## Mycolicibacterium smegmatis coaBC (Coenzyme A biosynthesis bifunctional protein CoaBC)

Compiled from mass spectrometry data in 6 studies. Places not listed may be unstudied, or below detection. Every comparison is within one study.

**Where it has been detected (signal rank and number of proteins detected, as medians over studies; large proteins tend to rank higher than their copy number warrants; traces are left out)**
- cultured cells [#1000 of 3200 (6 studies, 470 to 1300)]

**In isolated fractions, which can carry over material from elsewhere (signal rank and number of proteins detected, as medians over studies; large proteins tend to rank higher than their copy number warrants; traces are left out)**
- cultured cells, ribosomes [#470 of 3100 (1 study)]

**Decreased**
- ΔaltRP deletion vs ΔaltRP complemented with the altRP operon, zinc-limited — cell lysates of Mycolicibacterium smegmatis mc2155 cultured in Sauton's medium without zinc supplementation — 2.1-fold (n=5)